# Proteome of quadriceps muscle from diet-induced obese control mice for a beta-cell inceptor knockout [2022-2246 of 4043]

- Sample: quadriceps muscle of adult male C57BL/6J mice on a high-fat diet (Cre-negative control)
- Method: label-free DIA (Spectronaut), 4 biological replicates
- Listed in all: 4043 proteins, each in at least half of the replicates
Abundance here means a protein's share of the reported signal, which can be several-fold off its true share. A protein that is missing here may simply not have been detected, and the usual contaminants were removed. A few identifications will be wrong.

2022. Ptgr3; 23 ppm
2023. Cand2; 23 ppm
2024. Ndufb10; 23 ppm
2025. Psmd10; 23 ppm
2026. Plin3; 23 ppm
2027. Mtor; 23 ppm
2028. Cps1; 23 ppm
2029. Acsf3; 23 ppm
2030. Pacsin2; 23 ppm
2031. Hsph1; 23 ppm
2032. Mrps24; 23 ppm
2033. Prpf6; 23 ppm
2034. Slc44a1; 23 ppm, found in 3 of 4
2035. F2; 23 ppm
2036. Dcaf8; 23 ppm
2037. Bclaf1; 23 ppm
2038. Atpaf2; 23 ppm, found in 3 of 4
2039. Lmnb2; 23 ppm
2040. Adam10; 23 ppm
2041. Tapbp; 23 ppm, found in 2 of 4
2042. Trabd; 23 ppm
2043. Hmgn2; 23 ppm, found in 3 of 4
2044. Mrps30; 23 ppm
2045. Susd2; 23 ppm, found in 2 of 4
2046. Abce1; 22 ppm
2047. Git2; 22 ppm
2048. Anxa1; 22 ppm
2049. Celf2; 22 ppm
2050. Elp1; 22 ppm
2051. Eif2b2; 22 ppm
2052. Zc3h15; 22 ppm
2053. Arl6ip1; 22 ppm, found in 2 of 4
2054. Tmed5; 22 ppm, found in 2 of 4
2055. Dpp4; 22 ppm
2056. Uba5; 22 ppm, found in 3 of 4
2057. Synj2bp; 22 ppm, found in 2 of 4
2058. Rrbp1; 22 ppm
2059. Arfgap1; 22 ppm
2060. Cnksr1; 22 ppm
2061. Mybbp1a; 22 ppm
2062. Afg1l; 22 ppm, found in 3 of 4
2063. Vps13c; 22 ppm
2064. Aldh18a1; 22 ppm, found in 3 of 4
2065. Ambp; 22 ppm
2066. Ddx3y; 22 ppm
2067. Yes1; 22 ppm
2068. Spryd7; 22 ppm, found in 3 of 4
2069. Psma4; 22 ppm, found in 3 of 4
2070. Tep1; 22 ppm, found in 3 of 4
2071. Dgkz; 22 ppm
2072. Raver1; 22 ppm
2073. Dmac2l; 22 ppm
2074. ENSMUSG00000116563; 22 ppm
2075. Angptl7; 22 ppm
2076. Tjp1; 22 ppm
2077. Shmt1; 22 ppm, found in 3 of 4
2078. Csde1; 22 ppm
2079. Myot; 22 ppm
2080. Phospho1; 22 ppm, found in 2 of 4
2081. Acaca; 22 ppm
2082. Vps13a; 22 ppm
2083. Copb1; 22 ppm
2084. Ahcyl2; 22 ppm, found in 2 of 4
2085. Naa50; 22 ppm
2086. Sars2; 22 ppm, found in 2 of 4
2087. Trmu; 22 ppm
2088. Eif3j1/Eif3j2; 22 ppm
2089. Mapk3; 22 ppm
2090. Appl1; 22 ppm
2091. Ube2k; 22 ppm
2092. Rpl17; 22 ppm
2093. Acox1; 22 ppm
2094. Map1a; 22 ppm
2095. Map7d1; 21 ppm
2096. Abcd2; 21 ppm
2097. Smyd5; 21 ppm
2098. Adck1; 21 ppm
2099. Stam; 21 ppm, found in 2 of 4
2100. Fech; 21 ppm
2101. Tango2; 21 ppm, found in 3 of 4
2102. Gpaa1; 21 ppm
2103. Bsg; 21 ppm, found in 3 of 4
2104. Pcyt2; 21 ppm
2105. Usp19; 21 ppm
2106. Tbcel; 21 ppm, found in 3 of 4
2107. Smpd2; 21 ppm
2108. Mdp1; 21 ppm
2109. Nono; 21 ppm
2110. Atg12; 21 ppm
2111. Thbs4; 21 ppm
2112. Alg2; 21 ppm
2113. Ptar1; 21 ppm
2114. Coro7; 21 ppm
2115. Gcn1; 21 ppm
2116. Hnrnpll; 21 ppm
2117. Klc1; 21 ppm, found in 3 of 4
2118. Speg; 21 ppm
2119. Nrbp1; 21 ppm, found in 2 of 4
2120. Hyou1; 21 ppm
2121. Mbnl2; 21 ppm
2122. Myof; 21 ppm, found in 3 of 4
2123. Psmb8; 21 ppm, found in 2 of 4
2124. Sema6d; 21 ppm, found in 2 of 4
2125. Cst3; 21 ppm
2126. Eif4h; 21 ppm, found in 3 of 4
2127. Gde1; 21 ppm, found in 3 of 4
2128. Acss2; 21 ppm
2129. Fam98b; 21 ppm
2130. Slc25a35; 21 ppm
2131. Cyp2d22; 21 ppm
2132. Gpt2; 21 ppm
2133. Ddx17; 21 ppm, found in 3 of 4
2134. Plrg1; 21 ppm
2135. Apip; 21 ppm
2136. Skic8; 21 ppm
2137. Sltm; 21 ppm, found in 3 of 4
2138. Ddx3x; 21 ppm
2139. Nap1l1; 20 ppm
2140. Naa25; 20 ppm
2141. Paip1; 20 ppm
2142. Ranbp1; 20 ppm, found in 3 of 4
2143. Gpt; 20 ppm, found in 3 of 4
2144. Rps14; 20 ppm
2145. G6pdx; 20 ppm, found in 3 of 4
2146. Parp3; 20 ppm
2147. Mrps23; 20 ppm, found in 3 of 4
2148. Itgb1; 20 ppm
2149. Gstt3; 20 ppm
2150. Amacr; 20 ppm, found in 2 of 4
2151. Mrpl32; 20 ppm
2152. Stat3; 20 ppm
2153. Arhgef7; 20 ppm
2154. Ppp6r1; 20 ppm
2155. Rabgef1; 20 ppm
2156. Mrps2; 20 ppm, found in 2 of 4
2157. Uros; 20 ppm
2158. Ppp6c; 20 ppm
2159. Ank1; 20 ppm
2160. Ppp3r1; 20 ppm
2161. Safb; 20 ppm, found in 3 of 4
2162. Faf1; 20 ppm
2163. Fah; 20 ppm, found in 3 of 4
2164. Tfg; 20 ppm, found in 2 of 4
2165. Kpna1; 20 ppm, found in 2 of 4
2166. Rps5; 20 ppm
2167. Akr1c6; 20 ppm, found in 3 of 4
2168. Nfia; 20 ppm
2169. Pptc7; 20 ppm
2170. Srgap2; 20 ppm
2171. Mul1; 20 ppm
2172. Clic4; 20 ppm
2173. Ntmt1; 20 ppm, found in 2 of 4
2174. Dym; 20 ppm, found in 2 of 4
2175. Serpina3n; 20 ppm
2176. Svil; 20 ppm
2177. Exoc4; 20 ppm
2178. Dcps; 20 ppm, found in 2 of 4
2179. Clic1; 20 ppm
2180. Nt5c3b; 20 ppm
2181. Rragc; 20 ppm
2182. Trip4; 20 ppm
2183. Copg2; 20 ppm, found in 3 of 4
2184. Cdc42ep1; 20 ppm, found in 3 of 4
2185. Myom1; 20 ppm
2186. Pex16; 20 ppm
2187. Prkcd; 20 ppm
2188. Inpp5a; 20 ppm
2189. Hsp90aa1; 20 ppm
2190. Igkv19-93; 20 ppm
2191. Apoe; 20 ppm, found in 3 of 4
2192. Atp2b1; 19 ppm, found in 3 of 4
2193. Mapda; 19 ppm
2194. Mkrn2; 19 ppm, found in 3 of 4
2195. Nmt1; 19 ppm
2196. Dpp9; 19 ppm
2197. Lyplal1; 19 ppm
2198. Dpysl4; 19 ppm, found in 3 of 4
2199. Kif2a; 19 ppm, found in 3 of 4
2200. Podn; 19 ppm
2201. Sgcb; 19 ppm
2202. Chkb; 19 ppm, found in 2 of 4
2203. Hpcal1; 19 ppm
2204. Pgm5; 19 ppm, found in 3 of 4
2205. Vps11; 19 ppm
2206. Ptbp1; 19 ppm
2207. Usp13; 19 ppm
2208. Rcn3; 19 ppm, found in 2 of 4
2209. Cald1; 19 ppm
2210. Uso1; 19 ppm
2211. Nmd3; 19 ppm, found in 2 of 4
2212. Bag2; 19 ppm, found in 3 of 4
2213. Armc6; 19 ppm, found in 3 of 4
2214. Igha; 19 ppm
2215. Dpysl3; 19 ppm, found in 3 of 4
2216. Cd93; 19 ppm
2217. Psme2; 19 ppm
2218. Grn; 19 ppm
2219. Uba6; 19 ppm
2220. Niban2; 19 ppm
2221. Agpat1; 19 ppm, found in 2 of 4
2222. Pls1; 19 ppm
2223. Sec61a2; 19 ppm
2224. Nfib; 19 ppm, found in 3 of 4
2225. Sos2; 19 ppm
2226. Stx4; 19 ppm, found in 2 of 4
2227. Erlin2; 19 ppm, found in 3 of 4
2228. Ube2o; 19 ppm, found in 3 of 4
2229. Npl; 19 ppm
2230. Stag1; 19 ppm, found in 3 of 4
2231. Nudt10/Nudt11; 19 ppm
2232. Sec61b; 19 ppm, found in 3 of 4
2233. Xpnpep3; 19 ppm
2234. Slc25a22; 19 ppm, found in 2 of 4
2235. Ccdc90b; 19 ppm
2236. Tomm40l; 19 ppm, found in 3 of 4
2237. Pon1; 19 ppm
2238. Iars2; 18 ppm
2239. Coasy; 18 ppm, found in 2 of 4
2240. Vldlr; 18 ppm
2241. Osbpl11; 18 ppm
2242. Syt1; 18 ppm, found in 2 of 4
2243. Ighg3; 18 ppm
2244. Bckdha; 18 ppm
2245. Ak4; 18 ppm, found in 3 of 4
2246. Stx17; 18 ppm